Robl_LC7 domain-containing protein (MMP1714) in Methanococcus maripaludis

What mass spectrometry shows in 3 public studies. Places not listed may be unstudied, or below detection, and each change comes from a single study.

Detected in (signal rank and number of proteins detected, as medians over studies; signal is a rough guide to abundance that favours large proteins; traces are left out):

  cultured cells: no. 440 of 730 (3 studies, 250 to 470)
  cultured cells (Methanococcus maripaludis with Desulfovibrio vulgaris): no. 1500 of 3000 (1 study)

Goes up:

  syntrophic coculture of Methanococcus maripaludis and Desulfovibrio vulgaris; HR2 coculture sample 300 vs ancestral coculture: 4.4-fold (n=5)
  syntrophic coculture of Methanococcus maripaludis and Desulfovibrio vulgaris; HR2 coculture sample 1000 vs ancestral coculture: 4.3-fold (n=5)